Conditioned culture medium of human BeWo placental cells, positive-mode LC-MS

Medium was collected from BeWo choriocarcinoma cells, a trophoblast model, after 24 hours with only DMSO vehicle. It reflects the formulated medium and serum supplement, modified by what the cells consumed and secreted. Samples were analysed by reversed-phase LC-MS in positive ion mode.

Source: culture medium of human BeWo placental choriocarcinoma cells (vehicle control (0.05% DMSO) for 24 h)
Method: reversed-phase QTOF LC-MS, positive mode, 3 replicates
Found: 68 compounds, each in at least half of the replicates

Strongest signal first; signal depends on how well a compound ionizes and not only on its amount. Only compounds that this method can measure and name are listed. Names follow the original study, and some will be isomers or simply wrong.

Isoleucine; Glutarylcarnitine (tentative); Tryptophan; Valine; Tyrosine; Methionine; Pyridoxine; Pantothenic acid; Glucose; Nicotinamide; 5-Aminopentanoic acid: detected in 2 of 3; Pyroglutamic acid; Choline; Proline.
Isovalerylcarnitine (tentative); Hypoxanthine; AMP; Isobutyrylcarnitine (tentative); Hippuric acid; Folic acid; Butyrylcarnitine (tentative); Acetylcarnitine; Thiamine; 3-Hydroxybenzaldehyde; Riboflavin; Xanthine; Kynurenine; LPC 16:0.
Glutamine; N-Acetylphenylalanine; Mannitol; Creatinine; N-Acetylneuraminic acid; Kynurenic acid; Serotonin; 5'-Methylthioadenosine; Thymidine; Azelaic acid; MG 14:0; Arginine; 5-Hydroxyindoleacetic acid; Lumichrome.
Progesterone; Xanthosine; Glycocholic acid; 25-Hydroxycholesterol; MG 18:1; Lysine; Hexanoylcarnitine (tentative); Suberic acid: detected in 2 of 3; Biotin; 4-Hydroxyproline: detected in 2 of 3; Dethiobiotin; N-Acetylmethionine: detected in 2 of 3; Thyroxine; Glycochenodeoxycholic acid: detected in 2 of 3.
Erythritol; Taurocholic acid; Ornithine; Alpha-linolenic acid; Octanoylcarnitine (tentative); N-Acetyltryptophan; Indole-3-acetic acid; Citric acid: detected in 2 of 3; Glycolithocholic acid; N-Acetylaspartic acid; Allantoin; Glutathione disulfide: detected in 2 of 3.

Essential amino acids, vitamins such as pyridoxine, pantothenate, folate and nicotinamide, and glucose come largely from the medium formulation. Progesterone is present at low signal, consistent with secretion by trophoblast-like cells. Thyroxine and the bile acid conjugates most likely derive from the serum supplement.